## SLIRP – SRA stem-loop-interacting RNA-binding protein, mitochondrial in Macaca mulatta

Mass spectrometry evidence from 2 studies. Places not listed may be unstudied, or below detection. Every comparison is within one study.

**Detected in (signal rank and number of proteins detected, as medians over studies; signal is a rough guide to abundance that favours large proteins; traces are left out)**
  superior temporal gyrus; #1100 of 6000 (1 study)
  liver; #1300 of 4900 (1 study)
  entorhinal cortex; #720 of 1300 (1 study)